## TGGT1_254720 (Dense granule protein GRA8), Toxoplasma gondii

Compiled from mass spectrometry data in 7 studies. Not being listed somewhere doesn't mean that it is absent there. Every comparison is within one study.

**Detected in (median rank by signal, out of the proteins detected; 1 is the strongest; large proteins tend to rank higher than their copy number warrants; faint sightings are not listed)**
cultured cells	rank 290 of 2600 (1 study)
tachyzoites	rank 890 of 4400 (3 studies, 230 to 1900)

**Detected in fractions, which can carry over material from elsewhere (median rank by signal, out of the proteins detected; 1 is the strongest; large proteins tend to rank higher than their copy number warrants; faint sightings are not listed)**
tachyzoites, exosomes	rank 36 of 320 (1 study)
tachyzoites, ectosomes	rank 34 of 230 (1 study)
tachyzoites, cytoskeleton	rank 120 of 980 (1 study)
tachyzoites, vesicle-depleted supernatant	rank 100 of 510 (1 study)
tachyzoites, secreted proteins	rank 170 of 610 (1 study)

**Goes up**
Toxoplasma gondii infection vs uninfected — cultured human cells — quantified only in infected (n=6)
iron depletion (deferoxamine) vs control — Toxoplasma gondii GT1 tachyzoites purified from infected human foreskin fibroblast cultures — 2.6-fold (n=3)